TINAG (Tubulointerstitial nephritis antigen) in Sus scrofa

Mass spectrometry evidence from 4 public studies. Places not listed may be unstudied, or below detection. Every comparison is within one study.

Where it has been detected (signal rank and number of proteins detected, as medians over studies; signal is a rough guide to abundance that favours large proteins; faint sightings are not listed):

glomerulus; #11 of 1400 (1 study)
kidney; #170 of 3300 (1 study)

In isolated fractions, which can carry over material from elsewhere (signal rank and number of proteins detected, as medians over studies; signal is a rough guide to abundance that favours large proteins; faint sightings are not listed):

small intestine, extracellular matrix; #56 of 700 (1 study)
heart, extracellular matrix; #100 of 530 (1 study)